**Homo sapiens SLC7A2, Cationic amino acid transporter 2 [P52569]**

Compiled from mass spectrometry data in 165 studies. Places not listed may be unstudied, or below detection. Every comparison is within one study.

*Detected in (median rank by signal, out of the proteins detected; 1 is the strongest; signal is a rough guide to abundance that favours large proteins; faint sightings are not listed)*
- Huh7 cells (Homo sapiens with SARS coronavirus) [rank 1300 of 6500 (1 study)]
- Huh7 cells (Homo sapiens with Severe acute respiratory syndrome coronavirus 2) [rank 1900 of 7600 (1 study)]
- Huh7 cells [rank 2500 of 7500 (6 studies, 1700 to 4700)]
- MCF-7 cells [rank 2400 of 6400 (17 studies, middle half 1600 to 3300)]
- hepatocytes [rank 2300 of 5200 (2 studies, 1800 to 2700)]
- cholangiocytes [rank 2800 of 7500 (1 study)]
- skeletal muscle fibers [rank 2000 of 3200 (1 study)]
- Huh7 cells (Homo sapiens with MERS coronavirus) [rank 3000 of 6900 (1 study)]
- HepG2 cells [rank 3300 of 8000 (8 studies, middle half 2800 to 3700)]
- 293T cells [rank 3200 of 7600 (1 study)]
- 293T cells (Homo sapiens with Severe acute respiratory syndrome coronavirus 2) [rank 3300 of 7600 (1 study)]
- Flp-In T-REx 293 cells [rank 3500 of 8300 (1 study)]
- liver spheroids [rank 2900 of 5900 (1 study)]
- BE(2)-C cells [rank 3300 of 7400 (1 study)]
- RD cells [rank 3400 of 7700 (2 studies, 2700 to 4100)]
- IMR-90 cells [rank 3500 of 7500 (1 study)]
- stem cell-derived islets [rank 2800 of 4700 (1 study)]
- GAMG cells [rank 3300 of 6600 (1 study)]
- tumor pericytes [rank 3100 of 5600 (1 study)]
- 2-cell embryo [rank 3300 of 6100 (1 study)]
- articular chondrocytes [rank 3700 of 7200 (1 study)]
- Mast97 cells [rank 4100 of 8700 (1 study)]
- A549-hACE2 cells [rank 3600 of 6700 (1 study)]
- embryoid bodies [rank 4200 of 8900 (1 study)]
- SUM159PT cells [rank 3800 of 7200 (1 study)]
- placenta barrier model [rank 3800 of 7000 (1 study)]
- LM2 cells [rank 3900 of 7400 (1 study)]
- A549-hACE2 cells (Homo sapiens with Severe acute respiratory syndrome coronavirus 2) [rank 3700 of 6700 (1 study)]
- MAST109 cells [rank 4200 of 8700 (1 study)]
- MRC-5 cells (Homo sapiens with Simian adenovirus Y25 with Severe acute respiratory syndrome coronavirus 2) [rank 3500 of 5900 (1 study)]
- fibroblasts [rank 3800 of 6800 (1 study)]
- HEK293T cells [rank 4000 of 7300 (8 studies, middle half 3600 to 4400)]
- liver [rank 3300 of 4900 (5 studies, 3000 to 5400)]
- KCNR cells [rank 4400 of 8700 (1 study)]
- HL-60 cells [rank 3600 of 5900 (1 study)]
- SIG-M5 cells [rank 3600 of 5800 (1 study)]
- MRC-5 cells [rank 3700 of 5900 (1 study)]
- DLD-1 cells [rank 4600 of 9300 (2 studies, 4400 to 4900)]
- Flp-In 293 cells [rank 4200 of 7700 (1 study)]
- A549 cells [rank 4300 of 8000 (3 studies, 3700 to 5600)]
- aortic smooth muscle cells [rank 3500 of 5300 (1 study)]
- HaCaT cells [rank 4600 of 9000 (2 studies, 3700 to 5500)]
- A2780 cells [rank 4300 of 7600 (2 studies, 3400 to 5100)]
- HEK293 cells [rank 4300 of 7700 (13 studies, middle half 3500 to 5000)]
- exocrine pancreas [rank 4200 of 6700 (1 study)]
- Hep3B2.1-7 cells [rank 4100 of 6600 (1 study)]
- MCF7 and T47D cells [rank 4400 of 7400 (1 study)]
- VCaP cells [rank 4400 of 7100 (1 study)]
- HCT116 cells [rank 4500 of 7400 (1 study)]
- LNCaP AI cells [rank 4300 of 6700 (1 study)]
- HEK293 Flp-In cells [rank 4800 of 8400 (1 study)]
- HT-1080 cells [rank 4900 of 8500 (2 studies, 4200 to 5500)]
- liver sinusoidal endothelial cells [rank 4400 of 6800 (1 study)]
- SK-MEL-28 cells [rank 5500 of 11000 (1 study)]
- HAP1 cells [rank 4500 of 7100 (3 studies, 3200 to 5500)]
- T-REx-293 cells [rank 5200 of 8900 (1 study)]
- D283 Med cells [rank 5500 of 9600 (1 study)]
- pancreatic islets [rank 4700 of 6900 (1 study)]
- MDA-MB-231 cells [rank 5400 of 9300 (2 studies, 5200 to 5700)]
- SH-SY5Y cells [rank 5500 of 9200 (2 studies, 5100 to 5900)]
- SEM cells [rank 5200 of 8100 (1 study)]
- induced pluripotent stem cells [rank 5100 of 7700 (4 studies, 3800 to 5400)]
- Caco-2 cells [rank 5000 of 7400 (1 study)]
- HT-29 cells [rank 5500 of 8600 (2 studies, 4900 to 6100)]
- trophectoderm-like cells [rank 5600 of 8600 (1 study)]
- cultured cancer cells [rank 5500 of 8300 (1 study)]
- PSN1 cells [rank 6100 of 8900 (1 study)]
- iPSC-derived cardiomyocytes [rank 7600 of 11000 (1 study)]

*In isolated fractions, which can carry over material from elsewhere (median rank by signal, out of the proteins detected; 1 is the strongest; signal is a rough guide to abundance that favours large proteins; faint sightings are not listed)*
- RS4;11 cells, cell surface [rank 22 of 2600 (1 study)]
- cardiac progenitor cells, extracellular vesicles [rank 56 of 880 (1 study)]
- EBV B lymphoblastoid cells, cell surface [rank 100 of 2700 (1 study)]
- T128 cells, cell surface [rank 100 of 2800 (1 study)]
- SEM cells, cell surface [rank 110 of 2400 (1 study)]
- MT-2 cells, extracellular vesicles (Homo sapiens with human T-lymphotropic virus 1) [rank 56 of 570 (1 study)]
- HEK293T cells, lysosomes [rank 310 of 2600 (1 study)]
- HFFF-TERT fibroblasts, cell surface [rank 310 of 1200 (1 study)]
- HF-TERT fibroblasts, cell surface (Homo sapiens with human cytomegalovirus) [rank 400 of 1700 (1 study)]
- trophectoderm stem cells, extracellular vesicles [rank 500 of 2300 (1 study)]
- OVCAR-8 cells, cell surface [rank 390 of 1300 (1 study)]
- LAPC-4 cells, extracellular vesicles [rank 880 of 5600 (1 study)]
- SUP-B15 cells, cell surface [rank 570 of 2300 (1 study)]
- SK-N-BE(2)-C cells, plasma membrane [rank 830 of 4900 (1 study)]
- virions (Zaire ebolavirus with Homo sapiens) [rank 730 of 3300 (1 study)]
- A549 cells, early endosomes (Homo sapiens with Influenza A virus) [rank 1100 of 7400 (1 study)]
- REH cells, cell surface [rank 620 of 2300 (1 study)]
- SK-N-AS cells, plasma membrane [rank 960 of 4400 (1 study)]
- A549 cells, late endosomes (Homo sapiens with Influenza A virus) [rank 1300 of 7200 (1 study)]
- Kelly cells, plasma membrane [rank 890 of 3400 (1 study)]
- NB-EBC1 cells, plasma membrane [rank 1200 of 5000 (1 study)]
- IMR-5 cells, plasma membrane [rank 1100 of 4500 (1 study)]
- NGP cells, plasma membrane [rank 1400 of 5500 (1 study)]
- retinal pigment epithelium, mitochondria-enriched fraction [rank 1200 of 4100 (1 study)]
- Huh7 cells, cytoplasm [rank 1600 of 5700 (1 study)]
- IMR-90 cells, soluble fraction [rank 2000 of 7100 (1 study)]

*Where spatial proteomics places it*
- plasma membrane [Flp-In 293 cells, fibroblasts, HEK293 cells]
- Golgi apparatus, including endosome and lysosome (UniProt gives cell membrane) [HCC827 cells]

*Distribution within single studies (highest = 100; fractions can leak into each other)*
- MCF7 cells 100, LCC2 cells 25, HCC70 cells 19, HCC1569 cells 19, down to BT-549 cells 12
- MCF7 cells 100, CAL-51 cells 19, HCC1419 cells 11, HCC1143 cells 10, down to BT-20 cells 6
- hepatocytes 100, liver sinusoidal endothelial cells 8, hepatic stellate cells 7, Kupffer cells 5
- embryoid bodies 100, foreskin fibroblasts 36, embryonic stem cells 32
- RS4;11 cells cell surface 100, SEM cells cell surface 40, EBV B lymphoblastoid cells cell surface 40, SUP-B15 cells cell surface 5, down to BEL-1 cells cell surface 1
- 697 cells 100, SEM cells 88, RCH-ACV cells 45, MOLT-16 cells 22, down to COG-LL-394h cells 9
- MCF7 cells extracellular vesicles 100, MDA-MB-231 cells extracellular vesicles 56, ZR-75 cells extracellular vesicles 31, MDA-MB-453 cells extracellular vesicles 6
- MCF7 cells 100, LPS141 cells 28
- LNCaP cells 100, MCF7 cells 61, U2OS cells 57, RKO cells 46, down to A549 cells 8
- fractions of HEK293T cells: microsomes 100, REEP5-positive ER membrane vesicles 92, whole 55

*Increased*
- human A673 Ewing sarcoma cells; 3D culture vs 2D adherent culture, control shGFP cells: 1.6x (n=3)
- primary human coronary artery endothelial cells cultured for 7 days; 1% O2 vs 20% O2 for 7 days: quantified only in 1% O2 (n=5)
- cultured human cells (FamC set); Torin plus ATR inhibitor vs Torin alone: 1.7x (n=4)
- cultured human cells (FamB set); Torin plus ATR inhibitor vs Torin alone: 1.3x (n=4)
- embryoid bodies differentiated from human HS980 embryonic stem cells vs human HS980 embryonic stem cells; embryoid body differentiation vs undifferentiated stem cells: 3x (n=3)
- frontal cortex tissue homogenates from human donors; cerebral amyloid angiopathy vs non-demented controls (Braak 0-3): 1.7x (n=5)
- human Hap1 cells; chloroquine vs untreated: 1.9x (n=2)
- human Hap1 cells; chloroquine vs untreated, both DDI2 knockout: 1.5x (n=2)
- human HEK293 cells; AOX expression in COX6B1 knockout vs COX6B1 knockout: 1.7x (n=3)
- lysosomes purified from human HEK293T cells; LYSET knockout vs wild type: 5.1x (n=3)
- human HT-1080 cells; NCGC-6782 (1 µM, 24 h) vs DMSO: 2.2x (n=4)
- human Huh7 hepatoma cells; 10 mM FAC vs untreated: 1.9x (n=4)
- human Huh7 hepatoma cells; 10 mM FAC with copper vs untreated: 1.6x (n=4)
- human Huh7.5 hepatoma cells transduced with lentivirus; dengue virus 2 infection vs mock, in empty-vector control cells: 1.8x (n=5)
- human Ff-I01 iPSCs differentiated into hepatocyte-like cells in 2D culture; day 17 of differentiation vs day 0 iPSCs: 4.2x (n=2)
- human JMSU1 bladder cancer cells; erdafitinib-resistant vs parental: 3.1x (n=3)
- lysosomes isolated by Lyso-IP from human K562 CRISPRi cells (total lysosomal extract); MYLIP knockdown vs non-targeting control: 1.3x (n=3)
- lysosomes isolated by Lyso-IP from human K562 CRISPRi cells (total lysosomal extract); ATP6V1E1 knockdown vs non-targeting control: 1.7x (n=3)
- cultured human lung microvascular endothelial cells; TNF (24 h) vs untreated: 13x (n=3)
- human NCI-H1944 lung adenocarcinoma cells; IFN-γ (48 h) vs no IFN-γ, both with negative control siRNA: 1.6x (n=3)
- human NCI-H1944 lung adenocarcinoma cells; IFN-γ (48 h) vs no IFN-γ, both with PTP4A1 siRNA: 1.7x (n=3)
- human naive pluripotent stem cells differentiated in 2D culture toward trophectoderm; 2% DMSO vs N2B27 medium without DMSO: 1.9x

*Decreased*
- extracellular vesicles isolated from human amniotic fluid; term vs second trimester gestation: 2.8x (n=6)
- stably transduced human cultured cells; PIM3 overexpression vs empty vector control: 1.9x (n=3)
- human cultured cell line; 17-AAG vs DMSO, in wild-type cells: 2.1x (n=3)
- cultured human cells (FamC set); Torin vs DMSO: 2x (n=4)
- cultured human cells (FamC set); Torin plus CK2 inhibitor vs Torin alone: 1.4x (n=4)
- cultured human cells (FamB set); Torin vs DMSO: 1.4x (n=4)
- cultured human cells; FBL knockdown vs scrambled control, 96 h: 1.7x (n=3)
- laser-microdissected epithelial cells from human fallopian tube lesions and high-grade serous carcinoma; p53 signature vs FOXJ1-negative epithelium: 3.7x (n=5)
- human HEK293 cells; COX6B1 knockout vs wild type: 2.4x (n=3)
- human HEK293 cells; ATP5F1B knockout vs wild type: 1.8x (n=3)
- human HEK293 cells; SDHA knockout vs control: 2x (n=3)
- human HEK293 wild-type cells; hypoxia (1% O2, 1 week) vs normoxia (21% O2): 3.8x (n=3)
- human HEK293T cells; MLN4924 (2 µM, 24 h) vs DMSO: 1.5x (n=3)
- human HEK293T cells; MARCHF6 knockout vs non-targeting control: 1.6x (n=3)
- human HepG2 hepatoma cells; diclofenac plus interleukin-6 vs interleukin-6 alone: 2.2x (n=3)
- human HepG2 hepatoma cells; diclofenac vs DMSO vehicle: 2.3x (n=3)
- human Huh7 hepatoma cells; MERS-CoV infection (24 h) vs mock: 1.7x (n=3)
- NP-40-insoluble fraction of human IMR90 lung fibroblasts; replicative senescent vs proliferative: quantified only in Proliferative (n=4)
- NP-40-soluble fraction of human IMR90 lung fibroblasts; replicative senescent vs proliferative: 7x (n=4)
- NP-40-soluble fraction of human IMR90 lung fibroblasts; replicative senescent vs proliferative, both ATP-supplemented: 6.6x (n=4)
- proliferative early-passage human IMR90 lung fibroblasts; Inflachromene (5 days) vs untreated: 4.8x (n=3)
- proliferative early-passage human IMR90 lung fibroblasts; DMAG-17 (3 days) vs untreated: 1.6x (n=3)
- proliferative early-passage human IMR90 lung fibroblasts; serum starvation (0.01% FBS, 1 day) vs complete medium: 1.6x (n=3)
- proliferative early-passage human IMR90 lung fibroblasts; hydrogen peroxide (2 h, lysed 24 h later) vs untreated: 1.9x (n=3)
- human IMR90 lung fibroblasts; replicative senescent vs proliferative cells: 1.5x (n=4)
- human IMR90 lung fibroblasts; replicative senescence vs proliferative: 1.5x (n=4)
- induced hepatocytes differentiated from human iPSCs in culture vs human induced pluripotent stem cells; induced hepatocytes vs iPSCs, both control: quantified only in iPSC control (n=5)
- human iPSC-derived cells carrying doxycycline-inducible NGN2, cultured feeder-free; day 7 of neuronal induction vs undifferentiated iPSCs: quantified only in iPSC (n=3)
- human iPSC-derived cells carrying doxycycline-inducible NGN2, cultured feeder-free; day 14 of neuronal induction vs undifferentiated iPSCs: quantified only in iPSC (n=3)
- human KOLF2.1J iPSCs differentiated into neurons in culture; day 3 of neuronal differentiation vs undifferentiated iPSCs: quantified only in day 0 (n=5)
- human KOLF2.1J iPSCs differentiated into neurons in culture; day 7 of neuronal differentiation vs undifferentiated iPSCs: quantified only in day 0 (n=5)
- human KOLF2.1J iPSCs differentiated into neurons in culture; day 10 of neuronal differentiation vs undifferentiated iPSCs: quantified only in day 0 (n=5)
- human KOLF2.1J iPSCs differentiated into neurons in culture; day 14 of neuronal differentiation vs undifferentiated iPSCs: quantified only in day 0 (n=5)
- human KOLF2.1J iPSCs differentiated into neurons in culture; day 21 of neuronal differentiation vs undifferentiated iPSCs: quantified only in day 0 (n=5)
- human Ff-I01 iPSCs differentiated into hepatocyte-like cells in 2D culture; day 7 of differentiation vs day 0 iPSCs: 1.9x (n=3)
- human Ff-I01 iPSCs differentiated into hepatocyte-like cells in 2D culture; day 9 of differentiation vs day 0 iPSCs: 2x (n=3)
- human Ff-I01 iPSCs differentiated into hepatocyte-like cells in 2D culture; day 11 of differentiation vs day 0 iPSCs: 2.4x (n=3)
- immortalized human KM155C25 skeletal muscle satellite cells; differentiation day 2 (48 h) vs proliferating myoblasts (day -1): 1.9x (n=3)
- immortalized human KM155C25 skeletal muscle satellite cells; differentiation day 3 (72 h) vs proliferating myoblasts (day -1): 2.1x (n=3)
- immortalized human KM155C25 skeletal muscle satellite cells; differentiation day 4 (96 h) vs proliferating myoblasts (day -1): 2.4x (n=3)
- early-stage non-small cell lung cancer tumours; squamous cell carcinoma vs adenocarcinoma: 1.5x (n=32)
- human MCF7 breast cancer cells; STARD7 shRNA knockdown vs control shRNA: 2.9x (n=3)
- human MCF7 breast cancer cells; long-term estrogen-deprived (LTED) cells in their own estrogen-free medium vs parental cells in normal medium: 1.5x (n=3)
- human MCF7 breast cancer cells; tamoxifen-resistant (TAMR) cells with 4-hydroxytamoxifen vs parental cells in normal medium: 12x (n=3)
- human MCF7 breast cancer cells; long-term estrogen deprivation vs parental regular medium: 1.7x (n=3)
- human MDA-MB-231 breast cancer cells; palbociclib (7 days) vs DMSO, in serum-containing medium: 3.4x (n=2)
- extracellular vesicles secreted by human MOLM-14 acute myeloid leukemia cells; 100 nM crenolanib vs DMSO control: 4.1x (n=3)
- extracellular vesicles secreted by human MOLM-14 acute myeloid leukemia cells; 10 nM crenolanib plus 50 nM HPI-1 vs DMSO control: 3.1x (n=3)
- human PaTu-8988T pancreatic cancer cells; 5 uM brequinar (24 h) vs DMSO: 1.8x (n=3)
- human SEM B-cell acute lymphoblastic leukemia cells carrying an auxin-inducible degron on CTCF; CTCF degradation by IAA (12 h) vs untreated: 1.4x (n=3)
- human SEM B-cell acute lymphoblastic leukemia cells carrying an auxin-inducible degron on CTCF; CTCF degradation by IAA (24 h) vs untreated: 2.1x (n=3)
- human SEM B-cell acute lymphoblastic leukemia cells carrying an auxin-inducible degron on CTCF; CTCF degradation by IAA (48 h) vs untreated: 2.4x (n=3)
- human pluripotent stem cells differentiating into cerebral organoids; 4 days vs 0 min of differentiation: 1.8x (n=4)
- human pluripotent stem cells differentiating into cerebral organoids; 8 days vs 0 min of differentiation: 2.4x (n=4)
- human UM-Chor1 chordoma cells expressing Cas9; TBXT-inhibiting DARPin D4 vs control DARPin E3_5, both with non-targeting sgRNA: 2.4x (n=3)
- human UM-Chor1 chordoma cells expressing Cas9; TBXT-inhibiting DARPin D4 vs control DARPin E3_5, both with IGFBP3 knockout: 3.1x (n=3)
- human WI-38 fibroblast cells; aging vs control: 6.5x

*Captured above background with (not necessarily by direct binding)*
- streptavidin pull-downs from human cells expressing MyrPalm-BirA* vs streptavidin pull-downs from human cells expressing BirA*; MyrPalm-BirA* with biotin vs non-targeted BirA*: quantified only in MyrPalm plus biotin (n=3)
- streptavidin pull-downs from sucrose-gradient fractions of human cells expressing MyrPalm-BirA*; biotin vs no biotin in MyrPalm-BirA* cells: quantified only in MyrPalm plus biotin (n=3)
- streptavidin pull-downs from sucrose-gradient fractions of human cells expressing MyrPalm-BirA* vs streptavidin pull-downs from sucrose-gradient fractions of human cells expressing BirA*; MyrPalm-BirA* with biotin vs non-targeted BirA*: quantified only in MyrPalm plus biotin (n=2)
- BirA*-FLAG bait BioID streptavidin pull-downs from human Flp-In T-REx 293 cells; Kir2.1 wild-type BioID vs transmembrane control BioID: quantified only in Kir2.1 WT (n=3)
- BirA*-FLAG bait BioID streptavidin pull-downs from human Flp-In T-REx 293 cells; Kir2.1 Δ314-315 mutant BioID vs transmembrane control BioID: quantified only in Kir2.1 mutant (n=3)
- streptavidin pull-downs of miniTurbo proximity labelling in human Flp-In T-REx 293 cells; LYN-miniTurbo pull-down vs GFP-miniTurbo, both DMSO: 4.7x (n=3)
- cell surface of human 293T cells; biotinylated glycoproteins vs non-biotinylated background, parental cells: 200x (n=4)
- probe-labelled, click-enriched proteins from human HEK293T cells overexpressing ZDHHC20; ZDHHC20(Y181G) vs wild-type ZDHHC20, both labelled with 18-Bz probe: 3.3x (n=4)
- acyl-biotin exchange pull-downs from human HEK293T cells; with hydroxylamine vs without hydroxylamine: 27x (n=2)
- click chemistry streptavidin pull-downs (hydroxylamine eluted) from human HEK293T cells; alk-16 labelling vs DMSO, both hydroxylamine eluted: quantified only in alk-16 (n=3)
- streptavidin pull-downs from ER membrane fractions of human HEK293T cells treated with oleic acid; TurboID-TMEM120A vs TurboID-NES: 5x (n=3)

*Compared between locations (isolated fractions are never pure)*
- Homo sapiens cardiac progenitor cells extracellular vesicles; P1 subpopulation vs unfractionated bulk sEVs: 2.9x higher (n=4)
- Homo sapiens cardiac progenitor cells extracellular vesicles; P2 subpopulation vs unfractionated bulk sEVs: 1.7x higher (n=4)
- small extracellular vesicles from human cardiac progenitor cell cultures, SEC-separated; P1 vs P2 subpopulation: 1.9x higher (n=4)
- human HEK293T cells expressing cleavable epitope-tagged REEP5; microsomes vs cell lysate: 1.8x higher (n=3)
- Homo sapiens; hepatic stellate cells vs hepatocytes: 13x lower (n=3)
- Homo sapiens; liver sinusoidal endothelial cells vs hepatocytes: 12x lower (n=3)
- Homo sapiens extracellular vesicles; MDA-MB-453 exosomes vs MCF7 exosomes: 15x lower (n=4)

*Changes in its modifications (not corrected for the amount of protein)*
- K461 ubiquitination (GlyGly-Lys) (P52569): human A549-ACE2 cells; SARS-CoV-2 infection (24 h) vs mock: 2x higher (n=4)
- K461 ubiquitylation (GlyGly on lysine) (P52569): left atrial appendage tissue of patients undergoing cardiac valve surgery; atrial fibrillation vs sinus rhythm: 2.7x higher (n=3)
- S446 phosphorylation (P52569): human liver cancer cells; PIM3 overexpression vs control: 2.9x lower (n=3)
- S455 phosphorylation (P52569): human HEK293 cells; 14H SGK inhibitor vs DMSO, both with IGF1: 1.9x lower (n=3)
- S455 phosphorylation (P52569): human liver cancer cells; PIM3 overexpression vs control: 3x lower (n=3)
- S455 phosphorylation (P52569): human pluripotent stem cells differentiating into cerebral organoids; 4 days vs 0 min of differentiation: 1.8x lower (n=4)
- S455 phosphorylation (P52569): human pluripotent stem cells differentiating into cerebral organoids; 8 days vs 0 min of differentiation: 2.1x lower (n=4)
- S464 phosphorylation (P52569): human liver cancer cells; PIM3 overexpression vs control: 2.4x lower (n=3)
- S646 phosphorylation (P52569): human HepG2 cells; 10% serum (10 min) vs untreated: 1.5x lower (n=4)
- S646 phosphorylation (P52569): human OVCAR5 ovarian cancer cells; cisplatin for 24 h vs untreated, V5 control cells: 4.4x lower (n=4)
- S647 phosphorylation (P52569): human pluripotent stem cells differentiating into cerebral organoids; 4 days vs 0 min of differentiation: 2.5x lower (n=4)
- S647 phosphorylation (P52569): human pluripotent stem cells differentiating into cerebral organoids; 8 days vs 0 min of differentiation: 2.8x lower (n=4)